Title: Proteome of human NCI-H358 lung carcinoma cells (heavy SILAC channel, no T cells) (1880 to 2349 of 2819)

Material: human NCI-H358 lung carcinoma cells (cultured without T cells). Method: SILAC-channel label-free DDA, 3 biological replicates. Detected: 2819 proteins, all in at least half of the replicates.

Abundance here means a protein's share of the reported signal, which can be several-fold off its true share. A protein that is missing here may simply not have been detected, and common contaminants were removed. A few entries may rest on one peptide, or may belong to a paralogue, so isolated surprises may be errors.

rank	gene	protein	share (ppm)
1880	SZRD1	SUZ RNA-binding domain-containing	19
1881	SLC25A22	Mitochondrial glutamate carrier 1	19
1882	WBP2	WW domain-binding protein 2	19
1883	TBCB	Tubulin-folding cofactor B	19
1884	HLA-B	HLA class I histocompatibility antigen, B alpha chain	19
1885	BAG6	Large proline-rich protein BAG6	19
1886	ZNF638	Zinc finger protein 638	19
1887	EIF4EBP2	Eukaryotic translation initiation factor 4E-binding protein 2	19
1888	APOL2	Apolipoprotein L2	19
1889	CSTF1	Cleavage stimulation factor subunit 1	19
1890	GCLM	Glutamate--cysteine ligase regulatory subunit	19
1891	MRPL4	Large ribosomal subunit protein uL4m	19
1892	SDF2L1	Stromal cell-derived factor 2-like protein 1	19
1893	PPAT	Amidophosphoribosyltransferase	18
1894	MCCC1	Methylcrotonoyl-CoA carboxylase subunit alpha, mitochondrial	18
1895	PPME1	Protein phosphatase methylesterase 1	18
1896	HSCB	Iron-sulfur cluster co-chaperone protein HscB	18
1897	ISY1	Pre-mRNA-splicing factor ISY1 homolog	18
1898	PSMD8	26S proteasome non-ATPase regulatory subunit 8	18
1899	GNPDA1	Glucosamine-6-phosphate deaminase 1	18
1900	LAMTOR3	Ragulator complex protein LAMTOR3	18
1901	ITGA2	Integrin alpha-2	18
1902	CDK1	Cyclin-dependent kinase 1	18
1903	CD2BP2	CD2 antigen cytoplasmic tail-binding protein 2	18
1904	AGK	Acylglycerol kinase, mitochondrial	18
1905	POLR2C	DNA-directed RNA polymerase II subunit RPB3	18
1906	MBOAT2	Membrane-bound glycerophospholipid O-acyltransferase 2	18
1907	UBR4	E3 ubiquitin-protein ligase UBR4	18
1908	ATP5MJ	ATP synthase F(0) complex subunit j, mitochondrial	18
1909	TMEM33	Transmembrane protein 33	18
1910	SS18L1	Calcium-responsive transactivator	18
1911	HSD17B12	Very-long-chain 3-oxoacyl-CoA reductase	18
1912	SRM	Spermidine synthase	18
1913	MFF	Mitochondrial fission factor	18
1914	PUS1	Pseudouridylate synthase 1 homolog	18
1915	PLXNB2	Plexin-B2	18
1916	SNAP29	Synaptosomal-associated protein 29	18
1917	OSTF1	Osteoclast-stimulating factor 1	18
1918	CLPB	Mitochondrial disaggregase	18
1919	XPOT	Exportin-T	18
1920	EMC1	ER membrane protein complex subunit 1	18
1921	LSM1	U6 snRNA-associated Sm-like protein LSm1	18
1922	CAVIN1	Caveolae-associated protein 1	18
1923	BOP1	Ribosome biogenesis protein BOP1	18
1924	A0A1W2PRB8	Cofactor required for Sp1 transcriptional activation subunit 6	18
1925	DPF2	Zinc finger protein ubi-d4	18
1926	PEPD	Xaa-Pro dipeptidase	18
1927	PGP	Glycerol-3-phosphate phosphatase	17
1928	PTCD1	Pentatricopeptide repeat-containing protein 1, mitochondrial	17
1929	NELFA	Negative elongation factor A	17
1930	TRMT6	tRNA (adenine(58)-N(1))-methyltransferase non-catalytic subunit TRM6	17
1931	NUP210	Nuclear pore membrane glycoprotein 210	17
1932	MPST	3-mercaptopyruvate sulfurtransferase	17
1933	NLN	Neurolysin, mitochondrial	17
1934	CHRAC1	Chromatin accessibility complex protein 1	17
1935	RBM42	RNA-binding protein 42	17
1936	SBDS	Ribosome maturation protein SBDS	17
1937	ATP5MK	ATP synthase F(0) complex subunit k, mitochondrial	17
1938	CASP3	Caspase-3	17
1939	XPO5	Exportin-5	17
1940	TMEM41B	Transmembrane protein 41B	17
1941	CHD2	Chromodomain-helicase-DNA-binding protein 2	17
1942	RRP9	U3 small nucleolar RNA-interacting protein 2	17
1943	CDK9	Cyclin-dependent kinase 9	17
1944	TM9SF3	Transmembrane 9 superfamily member 3	17
1945	WDHD1	WD repeat and HMG-box DNA-binding protein 1	17
1946	NCOA5	Nuclear receptor coactivator 5	17
1947	ADNP	Activity-dependent neuroprotector homeobox protein	17
1948	KIFC1	Kinesin-like protein KIFC1	17
1949	AXL	Tyrosine-protein kinase receptor UFO	17
1950	CSTF2T	Cleavage stimulation factor subunit 2 tau variant	17
1951	BYSL	Bystin	17
1952	TUT1	Speckle targeted PIP5K1A-regulated poly(A) polymerase	17
1953	MRPL55	Large ribosomal subunit protein mL55	17
1954	ATP6V0D1	V-type proton ATPase subunit d 1	17
1955	MAPK1IP1L	MAPK-interacting and spindle-stabilizing protein-like	17
1956	POP1	Ribonucleases P/MRP protein subunit POP1	17
1957	POLE4	DNA polymerase epsilon subunit 4	17
1958	NDUFA12	NADH dehydrogenase [ubiquinone] 1 alpha subcomplex subunit 12	17
1959	MYG1	MYG1 exonuclease	17
1960	DNAJC7	DnaJ homolog subfamily C member 7	17
1961	MRPL23	Large ribosomal subunit protein uL23m	16
1962	NDUFB8	NADH dehydrogenase [ubiquinone] 1 beta subcomplex subunit 8, mitochondrial	16
1963	CD63	CD63 antigen	16
1964	EIF2AK2	Interferon-induced, double-stranded RNA-activated protein kinase	16
1965	RAB27B	Ras-related protein Rab-27B	16
1966	IL18	Interleukin-18	16
1967	SARG	Specifically androgen-regulated gene protein	16
1968	SCAMP1	Secretory carrier-associated membrane protein 1	16
1969	MRPL47	Large ribosomal subunit protein uL29m	16
1970	CREG1	Protein CREG1	16
1971	RAP1B/RAP1BL	Ras-related protein Rap-1b	16
1972	ME1	NADP-dependent malic enzyme	16
1973	COA4	Cytochrome c oxidase assembly factor 4 homolog, mitochondrial	16
1974	ISG15	Ubiquitin-like protein ISG15	16
1975	ATAD1	Outer mitochondrial transmembrane helix translocase	16
1976	LAMA5	Laminin subunit alpha-5	16
1977	PPM1A	Protein phosphatase 1A	16
1978	PRKRA	Interferon-inducible double-stranded RNA-dependent protein kinase activator A	16
1979	TM9SF1	Transmembrane 9 superfamily member 1	16
1980	HAX1	HCLS1-associated protein X-1	16
1981	MAN2B1	Lysosomal alpha-mannosidase	16
1982	PPP5C	Serine/threonine-protein phosphatase 5	16
1983	STIM1	Stromal interaction molecule 1	16
1984	MRPS2	Small ribosomal subunit protein uS2m	16
1985	COASY	Bifunctional coenzyme A synthase	16
1986	XPO7	Exportin-7	16
1987	MAGOHB	Protein mago nashi homolog 2	16
1988	TMEM87A	Transmembrane protein 87A	16
1989	RAC1/RAC3	Ras-related C3 botulinum toxin substrate 1	16
1990	GPD1L	Glycerol-3-phosphate dehydrogenase 1-like protein	16
1991	RPRD1A	Regulation of nuclear pre-mRNA domain-containing protein 1A	15
1992	RBM26	RNA-binding protein 26	15
1993	SSR3	Translocon-associated protein subunit gamma	15
1994	LBR	Delta(14)-sterol reductase LBR	15
1995	TERF2IP	Telomeric repeat-binding factor 2-interacting protein 1	15
1996	MRPS35	Small ribosomal subunit protein mS35	15
1997	RTF1	RNA polymerase-associated protein RTF1 homolog	15
1998	UBE2V1	Ubiquitin-conjugating enzyme E2 variant 1	15
1999	PFKL	ATP-dependent 6-phosphofructokinase, liver type	15
2000	NOL3	Nucleolar protein 3	15
2001	APEH	Acylamino-acid-releasing enzyme	15
2002	SGPL1	Sphingosine-1-phosphate lyase 1	15
2003	TRIM16	Tripartite motif-containing protein 16	15
2004	IK	Protein Red	15
2005	NOL6	Nucleolar protein 6	15
2006	RBM28	RNA-binding protein 28	15
2007	FAHD2A/FAHD2B	Oxaloacetate tautomerase FAHD2A, mitochondrial	15
2008	MAZ	Myc-associated zinc finger protein	15
2009	CEBPZ	CCAAT/enhancer-binding protein zeta	15
2010	PAPSS1	Bifunctional 3'-phosphoadenosine 5'-phosphosulfate synthase 1	15
2011	FKBP15	FK506-binding protein 15	15
2012	CAPS	Calcyphosin	15
2013	CAB39	Calcium-binding protein 39	15
2014	GALE	UDP-glucose 4-epimerase	15
2015	MRPS34	Small ribosomal subunit protein mS34	15
2016	RBX1	E3 ubiquitin-protein ligase RBX1	15
2017	MRPS27	Small ribosomal subunit protein mS27	15
2018	RHOT2	Mitochondrial Rho GTPase 2	15
2019	LIN7B	Protein lin-7 homolog B	15
2020	PDCL3	Phosducin-like protein 3	15
2021	BPNT2	Golgi-resident adenosine 3',5'-bisphosphate 3'-phosphatase	15
2022	COLGALT1	Procollagen galactosyltransferase 1	15
2023	PEF1	Peflin	15
2024	GNPNAT1	Glucosamine 6-phosphate N-acetyltransferase	15
2025	AGPS	Alkyldihydroxyacetonephosphate synthase, peroxisomal	15
2026	PPP1R9B	Neurabin-2	15
2027	CCDC12	Coiled-coil domain-containing protein 12	15
2028	CHMP2A	Charged multivesicular body protein 2a	15
2029	MED29	Mediator of RNA polymerase II transcription subunit 29	15
2030	PPP2CA	Serine/threonine-protein phosphatase 2A catalytic subunit alpha isoform	14
2031	STAM	Signal transducing adapter molecule 1	14
2032	DNMT1	DNA (cytosine-5)-methyltransferase 1	14
2033	NPLOC4	Nuclear protein localization protein 4 homolog	14
2034	POLR2H	DNA-directed RNA polymerases I, II, and III subunit RPABC3	14
2035	LRRC40	Leucine-rich repeat-containing protein 40	14
2036	BUD13	BUD13 homolog	14
2037	TTN	Titin	14
2038	NUP35	Nucleoporin NUP35	14
2039	ATOX1	Copper transport protein ATOX1	14
2040	GFER	FAD-linked sulfhydryl oxidase ALR	14
2041	NEU1	Sialidase-1	14
2042	LAMC2	Laminin subunit gamma-2	14
2043	TKFC	Triokinase/FMN cyclase	14
2044	PPIH	Peptidyl-prolyl cis-trans isomerase H	14
2045	PYCR2	Pyrroline-5-carboxylate reductase 2	14
2046	PIN4	Peptidyl-prolyl cis-trans isomerase NIMA-interacting 4	14
2047	CIB1	Calcium and integrin-binding protein 1	14
2048	CHMP5	Charged multivesicular body protein 5	14
2049	MOV10	Helicase MOV-10	14
2050	PURA	Transcriptional activator protein Pur-alpha	14
2051	HMGN4	High mobility group nucleosome-binding domain-containing protein 4	14
2052	PPP1R14B	Protein phosphatase 1 regulatory subunit 14B	14
2053	MFAP1	Microfibrillar-associated protein 1	14
2054	SUN2	SUN domain-containing protein 2	14
2055	XRCC1	DNA repair protein XRCC1	14
2056	ARFGAP1	ADP-ribosylation factor GTPase-activating protein 1	14
2057	CD81	CD81 antigen	14
2058	NOC2L	Nucleolar complex protein 2 homolog	14
2059	QDPR	Dihydropteridine reductase	14
2060	TOMM7	Mitochondrial import receptor subunit TOM7 homolog	14
2061	CTPS1	CTP synthase 1	14
2062	TUBG1/TUBG2	Tubulin gamma-1 chain	14
2063	SDF2	Stromal cell-derived factor 2	14
2064	MRPS17	Small ribosomal subunit protein uS17m	14
2065	ATXN10	Ataxin-10	14
2066	STAT1	Signal transducer and activator of transcription 1-alpha/beta	13
2067	GET3	ATPase GET3	13
2068	CD7	T-cell antigen CD7	13
2069	DYNLT1	Dynein light chain Tctex-type 1	13
2070	NUP88	Nuclear pore complex protein Nup88	13
2071	SORT1	Sortilin	13
2072	ACO1	Cytoplasmic aconitate hydratase	13
2073	EIF2B2	Translation initiation factor eIF2B subunit beta	13
2074	NKRF	NF-kappa-B-repressing factor	13
2075	STX5	Syntaxin-5	13
2076	LYPD3	Ly6/PLAUR domain-containing protein 3	13
2077	MRPL19	Large ribosomal subunit protein bL19m	13
2078	SQSTM1	Sequestosome-1	13
2079	SLMAP	Sarcolemmal membrane-associated protein	13
2080	SMPDL3B	Acid sphingomyelinase-like phosphodiesterase 3b	13
2081	BAIAP2L1	BAR/IMD domain-containing adapter protein 2-like 1	13
2082	ACOT1/ACOT2	Acyl-coenzyme A thioesterase 1	13
2083	SH3GLB1	Endophilin-B1	13
2084	NCEH1	Neutral cholesterol ester hydrolase 1	13
2085	MAP2K1	Dual specificity mitogen-activated protein kinase kinase 1	13
2086	NUP43	Nucleoporin Nup43	13
2087	CNIH4	Protein cornichon homolog 4	13
2088	IWS1	Protein IWS1 homolog	13
2089	ACTBL2	Beta-actin-like protein 2	13
2090	TMEM65	Transmembrane protein 65	13
2091	FXR1	RNA-binding protein FXR1	13
2092	ARRB1	Beta-arrestin-1	13
2093	BET1	BET1 homolog	13
2094	MRPL11	Large ribosomal subunit protein uL11m	13
2095	SFT2D2	Vesicle transport protein SFT2B	13
2096	NSDHL	Sterol-4-alpha-carboxylate 3-dehydrogenase, decarboxylating	13
2097	ADAM9	Disintegrin and metalloproteinase domain-containing protein 9	13
2098	MRPS18B	Small ribosomal subunit protein mS40	13
2099	DDX27	Probable ATP-dependent RNA helicase DDX27	13
2100	GCLC	Glutamate--cysteine ligase catalytic subunit	13
2101	KIF4A	Chromosome-associated kinesin KIF4A	13
2102	COX6A1	Cytochrome c oxidase subunit 6A1, mitochondrial	13
2103	STK10	Serine/threonine-protein kinase 10	13
2104	TMEM230	Transmembrane protein 230	13
2105	TSC22D1	TSC22 domain family protein 1	13
2106	PTBP3	Polypyrimidine tract-binding protein 3	13
2107	TRIP10	Cdc42-interacting protein 4	13
2108	AKR7A2	Aflatoxin B1 aldehyde reductase member 2	13
2109	SDC4	Syndecan-4	13
2110	FHL2	Four and a half LIM domains protein 2	13
2111	FDXR	NADPH:adrenodoxin oxidoreductase, mitochondrial	13
2112	MCU	Calcium uniporter protein, mitochondrial	13
2113	HAGH	Hydroxyacylglutathione hydrolase, mitochondrial	13
2114	CNOT9	CCR4-NOT transcription complex subunit 9	13
2115	GDPD3	Lysophospholipase D GDPD3	13
2116	VARS2	Valine--tRNA ligase, mitochondrial	13
2117	EPS15L1	Epidermal growth factor receptor substrate 15-like 1	12
2118	RMDN3	Regulator of microtubule dynamics protein 3	12
2119	GTF2A1	Transcription initiation factor IIA subunit 1	12
2120	NDUFAF4	NADH dehydrogenase [ubiquinone] 1 alpha subcomplex assembly factor 4	12
2121	CARS1	Cysteine--tRNA ligase, cytoplasmic	12
2122	LAS1L	Ribosomal biogenesis protein LAS1L	12
2123	RANBP3	Ran-binding protein 3	12
2124	GCA	Grancalcin	12
2125	SARS1	Serine--tRNA ligase, cytoplasmic	12
2126	PSMC3IP	Homologous-pairing protein 2 homolog	12
2127	NAGA	Alpha-N-acetylgalactosaminidase	12
2128	DCAF13	DDB1- and CUL4-associated factor 13	12
2129	PPIL3	Peptidyl-prolyl cis-trans isomerase-like 3	12
2130	LUC7L	Putative RNA-binding protein Luc7-like 1	12
2131	MMGT1	ER membrane protein complex subunit 5	12
2132	DYNLT3	Dynein light chain Tctex-type 3	12
2133	SRP72	Signal recognition particle subunit SRP72	12
2134	TOX4	TOX high mobility group box family member 4	12
2135	TTC9C	Tetratricopeptide repeat protein 9C	12
2136	PDLIM7	PDZ and LIM domain protein 7	12
2137	GOLPH3	Golgi phosphoprotein 3	12
2138	F3	Tissue factor	12
2139	DDAH2	Putative hydrolase DDAH2	12
2140	CNP	2',3'-cyclic-nucleotide 3'-phosphodiesterase	12
2141	PICALM	Phosphatidylinositol-binding clathrin assembly protein	12
2142	GOSR1	Golgi SNAP receptor complex member 1	12
2143	SELENOF	Selenoprotein F	12
2144	NOSIP	Nitric oxide synthase-interacting protein	12
2145	DDX39A	ATP-dependent RNA helicase DDX39A	12
2146	ITGB3	Integrin beta-3	12
2147	ERBIN	Erbin	12
2148	HMGCL	Hydroxymethylglutaryl-CoA lyase, mitochondrial	12
2149	MAPK1	Mitogen-activated protein kinase 1	12
2150	GYG1	Glycogenin-1	12
2151	YARS1	Tyrosine--tRNA ligase, cytoplasmic	12
2152	AUP1	Lipid droplet-regulating VLDL assembly factor AUP1	12
2153	MRPL18	Large ribosomal subunit protein uL18m	12
2154	ACACA	Acetyl-CoA carboxylase 1	12
2155	APOO	MICOS complex subunit MIC26	12
2156	L2HGDH	L-2-hydroxyglutarate dehydrogenase, mitochondrial	12
2157	NDUFA9	NADH dehydrogenase [ubiquinone] 1 alpha subcomplex subunit 9, mitochondrial	12
2158	NRAS	GTPase NRas	12
2159	DRG1	Developmentally-regulated GTP-binding protein 1	12
2160	FLII	Protein flightless-1 homolog	12
2161	DNAJB12	DnaJ homolog subfamily B member 12	12
2162	AKAP8L	A-kinase anchor protein 8-like	12
2163	LRRFIP2	Leucine-rich repeat flightless-interacting protein 2	12
2164	KIAA1143	Uncharacterized protein KIAA1143	12
2165	MAK16	Protein MAK16 homolog	11
2166	RAB13	Ras-related protein Rab-13	11
2167	SIN3A	Paired amphipathic helix protein Sin3a	11
2168	RRS1	Ribosome biogenesis regulatory protein homolog	11
2169	BAG5	BAG family molecular chaperone regulator 5	11
2170	TECR	Very-long-chain enoyl-CoA reductase	11
2171	FN1	Fibronectin	11
2172	RMDN1	Regulator of microtubule dynamics protein 1	11
2173	SERF2	Small EDRK-rich factor 2	11
2174	PRSS8	Prostasin	11
2175	RER1	Protein RER1	11
2176	MTHFD2	Bifunctional methylenetetrahydrofolate dehydrogenase/cyclohydrolase, mitochondrial	11
2177	GBE1	1,4-alpha-glucan-branching enzyme	11
2178	DNTTIP2	Deoxynucleotidyltransferase terminal-interacting protein 2	11
2179	MAP2	Microtubule-associated protein 2	11
2180	UBFD1	Ubiquitin domain-containing protein UBFD1	11
2181	STAT3	Signal transducer and activator of transcription 3	11
2182	NAPRT	Nicotinate phosphoribosyltransferase	11
2183	DHCR24	Delta(24)-sterol reductase	11
2184	ATAD2	ATPase family AAA domain-containing protein 2	11
2185	PPP1R7	Protein phosphatase 1 regulatory subunit 7	11
2186	SCO2	Protein SCO2 homolog, mitochondrial	11
2187	CASP6	Caspase-6	11
2188	CTHRC1	Collagen triple helix repeat-containing protein 1	11
2189	DTNBP1	Dysbindin	11
2190	NOP10	H/ACA ribonucleoprotein complex subunit 3	11
2191	PSMB9	Proteasome subunit beta type-9	11
2192	RNF126	E3 ubiquitin-protein ligase RNF126	11
2193	SLC25A4	ADP/ATP translocase 1	11
2194	TAF4	Transcription initiation factor TFIID subunit 4	11
2195	MAP7	Ensconsin	11
2196	MTFR1L	Mitochondrial fission regulator 1-like	11
2197	SNX27	Sorting nexin-27	11
2198	FUT8	Alpha-(1,6)-fucosyltransferase	11
2199	NOMO1	BOS complex subunit NOMO1	11
2200	DYNC1LI1	Cytoplasmic dynein 1 light intermediate chain 1	11
2201	MCTS1	Malignant T-cell-amplified sequence 1	11
2202	PLPBP	Pyridoxal phosphate homeostasis protein	11
2203	PLOD1	Procollagen-lysine,2-oxoglutarate 5-dioxygenase 1	11
2204	PCBP3	Poly(rC)-binding protein 3	11
2205	IST1	IST1 homolog	11
2206	NPC1	NPC intracellular cholesterol transporter 1	11
2207	ARPP19	cAMP-regulated phosphoprotein 19	11
2208	SLK	STE20-like serine/threonine-protein kinase	11
2209	NOC3L	Nucleolar complex protein 3 homolog	11
2210	HMGA2	High mobility group protein HMGI-C	11
2211	PNPT1	Polyribonucleotide nucleotidyltransferase 1, mitochondrial	11
2212	SERPINB6	Serpin B6	11
2213	MAP2K2	Dual specificity mitogen-activated protein kinase kinase 2	11
2214	MED4	Mediator of RNA polymerase II transcription subunit 4	11
2215	PTPRF	Receptor-type tyrosine-protein phosphatase F	11
2216	TOP2B	DNA topoisomerase 2-beta	11
2217	ILKAP	Integrin-linked kinase-associated serine/threonine phosphatase 2C	11
2218	PNPO	Pyridoxine-5'-phosphate oxidase	10
2219	HLA-G	HLA class I histocompatibility antigen, alpha chain G	10
2220	COQ9	Ubiquinone biosynthesis protein COQ9, mitochondrial	10
2221	KHDC4	KH homology domain-containing protein 4	10
2222	NIF3L1	NIF3-like protein 1	10
2223	DHX29	ATP-dependent RNA helicase DHX29	10
2224	PDCD10	Programmed cell death protein 10	10
2225	ARMC10	Armadillo repeat-containing protein 10	10
2226	COPS7A	COP9 signalosome complex subunit 7a	10
2227	TPBG	Trophoblast glycoprotein	10
2228	VPS28	Vacuolar protein sorting-associated protein 28 homolog	10
2229	COX20	Cytochrome c oxidase assembly protein COX20, mitochondrial	10
2230	VPS26A	Vacuolar protein sorting-associated protein 26A	10
2231	KATNAL2	Katanin p60 ATPase-containing subunit A-like 2	10
2232	UBE2A	Ubiquitin-conjugating enzyme E2 A	10
2233	SDE2	Splicing regulator SDE2	10
2234	MAGT1	Dolichyl-diphosphooligosaccharide--protein glycosyltransferase subunit MAGT1	10
2235	RAVER1	Ribonucleoprotein PTB-binding 1	10
2236	ZNF787	Zinc finger protein 787	10
2237	RIF1	Telomere-associated protein RIF1	10
2238	RAMAC	RNA guanine-N7 methyltransferase activating subunit	10
2239	CWC27	Spliceosome-associated protein CWC27 homolog	10
2240	HSD17B8	(3R)-3-hydroxyacyl-CoA dehydrogenase	10
2241	BOLA3	BolA-like protein 3	10
2242	UQCRQ	Cytochrome b-c1 complex subunit 8	9.9
2243	MRPS25	Small ribosomal subunit protein mS25	9.9
2244	PPP2R2A	Serine/threonine-protein phosphatase 2A 55 kDa regulatory subunit B alpha isoform	9.9
2245	GNAS	Guanine nucleotide-binding protein G(s) subunit alpha isoforms XLas	9.9
2246	RAB11A	Ras-related protein Rab-11A	9.8
2247	PCYT1A	Choline-phosphate cytidylyltransferase A	9.8
2248	RPS6KA3	Ribosomal protein S6 kinase alpha-3	9.8
2249	OXSM	3-oxoacyl-[acyl-carrier-protein] synthase, mitochondrial	9.8
2250	HMBS	Porphobilinogen deaminase	9.8
2251	CUL3	Cullin-3	9.7
2252	ZMYND8	MYND-type zinc finger-containing chromatin reader ZMYND8	9.7
2253	UBE2L6	Ubiquitin/ISG15-conjugating enzyme E2 L6	9.7
2254	SAR1A	Small COPII coat GTPase SAR1A	9.7
2255	THEM6	Protein THEM6	9.6
2256	PPP1CC	Serine/threonine-protein phosphatase PP1-gamma catalytic subunit	9.6
2257	NT5C2	Cytosolic purine 5'-nucleotidase	9.6
2258	EXOSC5	Exosome complex component RRP46	9.6
2259	ANKLE2	Ankyrin repeat and LEM domain-containing protein 2	9.6
2260	DST	Dystonin	9.5
2261	ANXA7	Annexin A7	9.5
2262	GALNT2	Polypeptide N-acetylgalactosaminyltransferase 2	9.5
2263	HDGFL2	Hepatoma-derived growth factor-related protein 2	9.5
2264	METTL14	N(6)-adenosine-methyltransferase non-catalytic subunit METTL14	9.5
2265	AGRN	Agrin	9.4
2266	EIF2A	Eukaryotic translation initiation factor 2A	9.4
2267	PFAS	Phosphoribosylformylglycinamidine synthase	9.4
2268	DAXX	Death domain-associated protein 6	9.4
2269	SAMHD1	Deoxynucleoside triphosphate triphosphohydrolase SAMHD1	9.4
2270	HEBP1	Heme-binding protein 1	9.4
2271	UBE2C	Ubiquitin-conjugating enzyme E2 C	9.3
2272	TRMT61A	tRNA (adenine(58)-N(1))-methyltransferase catalytic subunit TRMT61A	9.3
2273	PDS5B	Sister chromatid cohesion protein PDS5 homolog B	9.3
2274	HSF1	Heat shock factor protein 1	9.2
2275	UACA	Uveal autoantigen with coiled-coil domains and ankyrin repeats	9.2
2276	PDS5A	Sister chromatid cohesion protein PDS5 homolog A	9.2
2277	CTSZ	Cathepsin Z	9.1
2278	ABI1	Abl interactor 1	9.1
2279	RAB18	Ras-related protein Rab-18	9.1
2280	SNX4	Sorting nexin-4	9.1
2281	ATP2B4	Plasma membrane calcium-transporting ATPase 4	9.1
2282	ESRP1	Epithelial splicing regulatory protein 1	9.1
2283	LACTB	Serine beta-lactamase-like protein LACTB, mitochondrial	9.1
2284	PSME3IP1	PSME3-interacting protein	9.1
2285	ISOC2	Isochorismatase domain-containing protein 2	9.1
2286	RAP2B	Ras-related protein Rap-2b	9.1
2287	NDUFS5	NADH dehydrogenase [ubiquinone] iron-sulfur protein 5	9.1
2288	FAM98A	Protein FAM98A	9
2289	GMFB	Glia maturation factor beta	9
2290	ANLN	Anillin	9
2291	IVD	Isovaleryl-CoA dehydrogenase, mitochondrial	9
2292	P4HA2	Prolyl 4-hydroxylase subunit alpha-2	9
2293	RGPD3	RanBP2-like and GRIP domain-containing protein 3	8.9
2294	POLR1G	DNA-directed RNA polymerase I subunit RPA34	8.9
2295	KIAA1217	Sickle tail protein homolog	8.9
2296	HIGD1A/HIGD1C	HIG1 domain family member 1A, mitochondrial	8.9
2297	SLC25A13	Electrogenic aspartate/glutamate antiporter SLC25A13, mitochondrial	8.9
2298	DCTD	Deoxycytidylate deaminase	8.9
2299	TENT4B	Terminal nucleotidyltransferase 4B	8.8
2300	UROD	Uroporphyrinogen decarboxylase	8.8
2301	YIPF6	Protein YIPF6	8.8
2302	GINS3	DNA replication complex GINS protein PSF3	8.8
2303	DDX24	ATP-dependent RNA helicase DDX24	8.8
2304	CCNT1	Cyclin-T1	8.8
2305	SURF6	Surfeit locus protein 6	8.7
2306	ACTR1A	Alpha-centractin	8.7
2307	EMC2	ER membrane protein complex subunit 2	8.7
2308	LMAN2L	VIP36-like protein	8.7
2309	APOOL	MICOS complex subunit MIC27	8.6
2310	ARMC1	Armadillo repeat-containing protein 1	8.6
2311	CSTF3	Cleavage stimulation factor subunit 3	8.6
2312	SF3B6	Splicing factor 3B subunit 6	8.6
2313	USP39	Ubiquitin carboxyl-terminal hydrolase 39	8.6
2314	DCTN1	Dynactin subunit 1	8.5
2315	PLD3	5'-3' exonuclease PLD3	8.5
2316	BABAM1	BRISC and BRCA1-A complex member 1	8.5
2317	VKORC1	Vitamin K epoxide reductase complex subunit 1	8.5
2318	PRCC	Proline-rich protein PRCC	8.4
2319	SRPRA	Signal recognition particle receptor subunit alpha	8.4
2320	SYMPK	Symplekin	8.4
2321	FAS	Tumor necrosis factor receptor superfamily member 6	8.4
2322	SPECC1L	Cytospin-A	8.3
2323	NUP133	Nuclear pore complex protein Nup133	8.3
2324	RBPMS	RNA-binding protein with multiple splicing	8.3
2325	GNA13	Guanine nucleotide-binding protein subunit alpha-13	8.3
2326	NRDC	Nardilysin	8.3
2327	STXBP3	Syntaxin-binding protein 3	8.2
2328	GGA3	ADP-ribosylation factor-binding protein GGA3	8.2
2329	EXOSC8	Exosome complex component RRP43	8.2
2330	DHX36	ATP-dependent DNA/RNA helicase DHX36	8.2
2331	SPG11	Spatacsin	8.1
2332	EPM2AIP1	EPM2A-interacting protein 1	8.1
2333	SLC30A1	Proton-coupled zinc antiporter SLC30A1	8.1
2334	BCL2L1	Bcl-2-like protein 1	8.1
2335	MTA2	Metastasis-associated protein MTA2	8.1
2336	SHFL	Shiftless antiviral inhibitor of ribosomal frameshifting protein	8.1
2337	MYO18A	Unconventional myosin-XVIIIa	8.1
2338	CKAP5	Cytoskeleton-associated protein 5	8.1
2339	SUGP1	SURP and G-patch domain-containing protein 1	8
2340	ATP2C1	Calcium-transporting ATPase type 2C member 1	8
2341	PNKP	Bifunctional polynucleotide phosphatase/kinase	8
2342	GABPA	GA-binding protein alpha chain	8
2343	TSFM	Elongation factor Ts, mitochondrial	7.9
2344	EXD2	Exonuclease 3'-5' domain-containing protein 2	7.9
2345	NDUFB2	NADH dehydrogenase [ubiquinone] 1 beta subcomplex subunit 2, mitochondrial	7.9
2346	DNM1L	Dynamin-1-like protein	7.9
2347	WRNIP1	ATPase WRNIP1	7.9
2348	TMCO1	Calcium load-activated calcium channel	7.9
2349	SAP30BP	SAP30-binding protein	7.9